## ATG18, Autophagy-related protein 18 in Saccharomyces cerevisiae

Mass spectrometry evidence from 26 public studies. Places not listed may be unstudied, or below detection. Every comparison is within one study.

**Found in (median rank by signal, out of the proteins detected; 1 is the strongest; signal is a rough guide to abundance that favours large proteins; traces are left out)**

- meiotic cells | #1800 of 2600 (1 study)
- cultured cells | #2200 of 4000 (21 studies, middle half 2000 to 2600)

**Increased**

- tunicamycin (4 h) vs untreated — wild-type Saccharomyces cerevisiae cells grown in SCD medium — 3.9× (n=4)
- 8 mM DTT (2 h) vs untreated — whole-cell homogenate of Saccharomyces cerevisiae (strain SSY122) cells grown in SCD medium — 1.8× (n=3)

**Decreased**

- pho81 deletion vs wild type, both under phosphate starvation — Saccharomyces cerevisiae W303-derived yeast cells — 1.5× (n=3)

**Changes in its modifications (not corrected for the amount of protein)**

- S201 phosphorylation (P43601): nitrogen starvation vs exponential growth, wild type — Saccharomyces cerevisiae wild-type cells grown in synthetic dextrose complete medium — 1.7× lower (n=6)